isoleucine--tRNA ligase, mitochondrial (XP_005656840.2), Sus scrofa

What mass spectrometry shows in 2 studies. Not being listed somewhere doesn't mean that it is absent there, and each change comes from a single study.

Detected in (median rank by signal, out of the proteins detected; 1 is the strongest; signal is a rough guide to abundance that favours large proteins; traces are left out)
* heart; no. 640 of 1300 (2 studies, 590 to 700)
* skeletal muscle (thigh); no. 1000 of 1700 (1 study)
* skeletal muscle (upper arm); no. 1100 of 1600 (1 study)